**SR-CI (Sr-CI), Drosophila melanogaster**

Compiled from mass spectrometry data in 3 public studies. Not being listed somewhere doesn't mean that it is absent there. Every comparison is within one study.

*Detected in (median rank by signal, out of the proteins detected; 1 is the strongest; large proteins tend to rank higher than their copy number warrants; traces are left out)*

prepupa	rank 4700 of 6900 (1 study)

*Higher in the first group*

whole third instar Drosophila melanogaster larvae | POLγ exonuclease-deficient mtDNA mutator vs tamas wild-type control | 1.6× (n=4)

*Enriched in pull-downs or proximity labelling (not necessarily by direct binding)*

oligo-dT polyA+ RNA pull-downs from Drosophila S2 cells | UV crosslinked vs non-crosslinked | quantified only in UV (n=3)